## Rattus norvegicus Furin – Furin [P23377]

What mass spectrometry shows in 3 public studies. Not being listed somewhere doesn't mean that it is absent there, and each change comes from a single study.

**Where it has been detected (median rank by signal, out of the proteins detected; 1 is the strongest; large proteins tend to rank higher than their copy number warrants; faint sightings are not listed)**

- urine: #880 of 1900 (1 study)
- INS-1E cells: #6200 of 10000 (1 study)

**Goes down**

- membrane-enriched fraction of rat L6 myoblast cell line differentiated into myotubes | 7-day myotubes vs undifferentiated myoblasts | 1.5x (n=3)

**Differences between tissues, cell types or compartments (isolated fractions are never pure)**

- Rattus norvegicus INS-1E cells | membrane fraction vs total lysate | 1.9x higher (n=3)